Effect of hormone-sensitive lipase knockdown on the secretome of human in vitro-differentiated adipocytes

Human adipose-derived stem cells were differentiated into adipocytes and treated with siRNA against hormone-sensitive lipase (HSL, encoded by LIPE) or a control siRNA against GFP, and the conditioned medium was analysed by label-free proteomics. HSL hydrolyses stored triacylglycerols and diacylglycerols during lipolysis and is most abundant in adipocytes. The study asked whether reduced expression of extracellular matrix genes after HSL depletion carries through to the proteins the cells secrete.

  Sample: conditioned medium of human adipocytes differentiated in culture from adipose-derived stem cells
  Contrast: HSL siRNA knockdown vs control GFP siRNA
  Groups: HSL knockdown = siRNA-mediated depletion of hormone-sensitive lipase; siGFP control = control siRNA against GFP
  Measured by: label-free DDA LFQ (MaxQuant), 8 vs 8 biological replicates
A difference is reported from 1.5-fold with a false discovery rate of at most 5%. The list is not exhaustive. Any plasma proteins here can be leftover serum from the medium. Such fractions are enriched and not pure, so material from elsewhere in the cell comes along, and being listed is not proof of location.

Of 1590 proteins tested, 28 were higher and 96 lower in “HSL knockdown” than in “siGFP control”.

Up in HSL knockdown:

| Gene | Protein name | Fold | Consistent replicates |
| --- | --- | --- | --- |
| TCN2 | Transcobalamin-2 | 5.2× | 5/5 |
| ORM1 | Alpha-1-acid glycoprotein 1 | 3.5× | 8/8 |
| ORM2 | Alpha-1-acid glycoprotein 2 | 3.5× | 8/8 |
| SUMF2 | Inactive C-alpha-formylglycine-generating enzyme 2 | 2.4× | 8/8 |
| HIBADH | 3-hydroxyisobutyrate dehydrogenase, mitochondrial | 2.3× | 8/8 |
| COLGALT1 | Procollagen galactosyltransferase 1 | 2.2× | 8/8 |
| RMDN3 | Regulator of microtubule dynamics protein 3 | 2.1× | 8/8 |
| DMKN | Dermokine | 2.1× | 8/8 |
| ACO2 | Aconitate hydratase, mitochondrial | 2× | 8/8 |
| P4HA1 | Prolyl 4-hydroxylase subunit alpha-1 | 2× | 8/8 |
| H2BC13/H2BC14/H2BC15/… | Histone H2B type 1-L | 1.9× | 7/8 |
| AGT | Angiotensinogen | 1.8× | 8/8 |
| TRIM25 | E3 ubiquitin/ISG15 ligase TRIM25 | 1.8× | 5/5 |
| SSB | Lupus La protein | 1.8× | 8/8 |
| H2BC26/H2BC21/H2BC3/… | Histone H2B type 3-B | 1.8× | 6/8 |
| CBR3 | Carbonyl reductase [NADPH] 3 | 1.7× | 8/8 |
| HNRNPL | Heterogeneous nuclear ribonucleoprotein L | 1.7× | 8/8 |
| TXNDC16 | Thioredoxin domain-containing protein 16 | 1.7× | 8/8 |
| NRDC | Nardilysin | 1.7× | 7/8 |
| ADI1 | Acireductone dioxygenase | 1.7× | 8/8 |
| VAT1L | Synaptic vesicle membrane protein VAT-1 homolog-like | 1.7× | 8/8 |
| PLD3 | 5'-3' exonuclease PLD3 | 1.6× | 8/8 |
| H2AC20/H2AC18/H2AC14/… | Histone H2A type 2-C | 1.6× | 6/8 |
| SERPINI1 | Neuroserpin | 1.6× | 8/8 |
| CSPG4 | Chondroitin sulfate proteoglycan 4 | 1.6× | 8/8 |
| CRELD2 | Protein disulfide isomerase CRELD2 | 1.5× | 8/8 |
| MYDGF | Myeloid-derived growth factor | 1.5× | 8/8 |
| MMUT | Methylmalonyl-CoA mutase, mitochondrial | 1.5× | 8/8 |

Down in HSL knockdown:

| Gene name | Name | Fold | Consistent replicates |
| --- | --- | --- | --- |
| COL11A1 | Collagen alpha-1(XI) chain | 31× | 8/8 |
| COMP | Cartilage oligomeric matrix protein | 16× | 7/7 |
| HAPLN1 | Hyaluronan and proteoglycan link protein 1 | 6.4× | 7/7 |
| IL6 | Interleukin-6 | 3.7× | 2/2 |
| ITGBL1 | Integrin beta-like protein 1 | 3.3× | 8/8 |
| INHBA | Inhibin beta A chain | 3.2× | 8/8 |
| CDH13 | Cadherin-13 | 3.1× | 3/3 |
| HMCN1 | Hemicentin-1 | 3.1× | 3/3 |
| IGSF10 | Immunoglobulin superfamily member 10 | 3.1× | 8/8 |
| MAMDC2 | MAM domain-containing protein 2 | 3× | 8/8 |
| SEMA3D | Semaphorin-3D | 2.9× | 7/8 |
| COL21A1 | Collagen alpha-1(XXI) chain | 2.8× | 5/5 |
| BGN | Biglycan | 2.8× | 8/8 |
| THBS3 | Thrombospondin-3 | 2.7× | 6/6 |
| MXRA5 | Matrix-remodeling-associated protein 5 | 2.7× | 6/7 |
| MFAP5 | Microfibrillar-associated protein 5 | 2.6× | 8/8 |
| TNC | Tenascin | 2.6× | 8/8 |
| ELN | Elastin | 2.6× | 8/8 |
| COL1A1 | Collagen alpha-1(I) chain | 2.5× | 8/8 |
| CCN2 | CCN family member 2 | 2.5× | 8/8 |
| IGFBP7 | Insulin-like growth factor-binding protein 7 | 2.4× | 8/8 |
| LOX | Protein-lysine 6-oxidase | 2.4× | 8/8 |
| PRSS23 | Serine protease 23 | 2.4× | 8/8 |
| FBN2 | Fibrillin-2 | 2.3× | 8/8 |
| THBS1 | Thrombospondin-1 | 2.3× | 8/8 |
| POSTN | Periostin | 2.3× | 8/8 |
| LBP | Lipopolysaccharide-binding protein | 2.3× | 8/8 |
| RARRES2 | Retinoic acid receptor responder protein 2 | 2.3× | 8/8 |
| TIMP1 | Metalloproteinase inhibitor 1 | 2.3× | 8/8 |
| CRLF1 | Cytokine receptor-like factor 1 | 2.3× | 7/7 |
| SERPINE2 | Glia-derived nexin | 2.2× | 8/8 |
| OMD | Osteomodulin | 2.2× | 8/8 |
| VEGFC | Vascular endothelial growth factor C | 2.2× | 7/8 |
| AEBP1 | Adipocyte enhancer-binding protein 1 | 2.2× | 8/8 |
| STC2 | Stanniocalcin-2 | 2.1× | 8/8 |
| CA2 | Carbonic anhydrase 2 | 2.1× | 8/8 |
| CPA4 | Carboxypeptidase A4 | 2.1× | 8/8 |
| FST | Follistatin | 2.1× | 8/8 |
| FSTL3 | Follistatin-related protein 3 | 2× | 8/8 |
| PODN | Podocan | 2× | 8/8 |
| SERPINE1 | Plasminogen activator inhibitor 1 | 2× | 8/8 |
| LTBP2 | Latent-transforming growth factor beta-binding protein 2 | 2× | 8/8 |
| AGRN | Agrin | 2× | 8/8 |
| COL1A2 | Collagen alpha-2(I) chain | 1.9× | 8/8 |
| EFEMP1 | EGF-containing fibulin-like extracellular matrix protein 1 | 1.9× | 8/8 |
| GAS6 | Growth arrest-specific protein 6 | 1.9× | 8/8 |
| SEMA7A | Semaphorin-7A | 1.9× | 8/8 |
| SERPINB2 | Plasminogen activator inhibitor 2 | 1.9× | 4/4 |
| TNFRSF11B | Tumor necrosis factor receptor superfamily member 11B | 1.8× | 8/8 |
| DKK3 | Dickkopf-related protein 3 | 1.8× | 8/8 |
| ABI3BP | Target of Nesh-SH3 | 1.8× | 8/8 |
| PAPPA | Pappalysin-1 | 1.8× | 7/8 |
| CTSK | Cathepsin K | 1.8× | 5/5 |
| THBS2 | Thrombospondin-2 | 1.8× | 8/8 |
| NOTCH3 | Neurogenic locus notch homolog protein 3 | 1.8× | 8/8 |
| VCAN | Versican core protein | 1.8× | 8/8 |
| LAMA5 | Laminin subunit alpha-5 | 1.8× | 7/8 |
| TGFBI | Transforming growth factor-beta-induced protein ig-h3 | 1.8× | 8/8 |
| LTBP1 | Latent-transforming growth factor beta-binding protein 1 | 1.8× | 8/8 |
| OLFM2 | Noelin-2 | 1.7× | 8/8 |
| C1R | Complement C1r subcomponent | 1.7× | 8/8 |
| MBTPS1 | Membrane-bound transcription factor site-1 protease | 1.7× | 8/8 |
| NUCB2 | Nucleobindin-2 | 1.7× | 7/8 |
| COL14A1 | Collagen alpha-1(XIV) chain | 1.7× | 8/8 |
| IGFBP6 | Insulin-like growth factor-binding protein 6 | 1.7× | 8/8 |
| VCAM1 | Vascular cell adhesion protein 1 | 1.7× | 6/6 |
| ADAMTS7 | A disintegrin and metalloproteinase with thrombospondin motifs 7 | 1.7× | 8/8 |
| CCN1 | CCN family member 1 | 1.7× | 8/8 |
| FN1 | Fibronectin | 1.7× | 8/8 |
| CXCL12 | Stromal cell-derived factor 1 | 1.7× | 7/8 |
| FBLN5 | Fibulin-5 | 1.6× | 8/8 |
| COL8A1 | Collagen alpha-1(VIII) chain | 1.6× | 8/8 |
| CTTN | Src substrate cortactin | 1.6× | 7/7 |
| CTHRC1 | Collagen triple helix repeat-containing protein 1 | 1.6× | 8/8 |
| FSTL1 | Follistatin-related protein 1 | 1.6× | 8/8 |
| DPT | Dermatopontin | 1.6× | 8/8 |
| PCOLCE | Procollagen C-endopeptidase enhancer 1 | 1.6× | 8/8 |
| CLEC3B | Tetranectin | 1.6× | 8/8 |
| COL3A1 | Collagen alpha-1(III) chain | 1.6× | 8/8 |
| CCDC80 | Coiled-coil domain-containing protein 80 | 1.6× | 8/8 |
| DCN | Decorin | 1.6× | 8/8 |
| SLIT3 | Slit homolog 3 protein | 1.6× | 8/8 |
| COL16A1 | Collagen alpha-1(XVI) chain | 1.6× | 7/8 |
| DLST | Dihydrolipoyllysine-residue succinyltransferase component of 2-oxoglutarate dehydrogenase complex, mitochondrial | 1.6× | 7/8 |
| VASN | Vasorin | 1.5× | 8/8 |
| GALNT10 | Polypeptide N-acetylgalactosaminyltransferase 10 | 1.5× | 8/8 |
| CAST | Calpastatin | 1.5× | 6/6 |
| DBN1 | Drebrin | 1.5× | 8/8 |
| LOXL1 | Lysyl oxidase homolog 1 | 1.5× | 8/8 |
| C1QTNF5 | Complement C1q tumor necrosis factor-related protein 5 | 1.5× | 8/8 |
| COL6A6 | Collagen alpha-6(VI) chain | 1.5× | 7/8 |
| IGF1 | Insulin-like growth factor 1 | 1.5× | 8/8 |
| FBN1 | Fibrillin-1 | 1.5× | 8/8 |
| NUCB1 | Nucleobindin-1 | 1.5× | 8/8 |
| ADAM10 | Disintegrin and metalloproteinase domain-containing protein 10 | 1.5× | 8/8 |
| TFPI | Tissue factor pathway inhibitor | 1.5× | 7/8 |

Many matrix proteins are lower after HSL depletion, most strongly COL11A1, COMP and HAPLN1, together with elastin, fibrillin-2, biglycan, tenascin, periostin, collagen I and the crosslinking enzyme LOX. Secreted factors such as IL-6, inhibin beta A (activin A), CCN2 and thrombospondin-1 also fall. Histones rise modestly, which may reflect more cell material in the medium rather than secretion.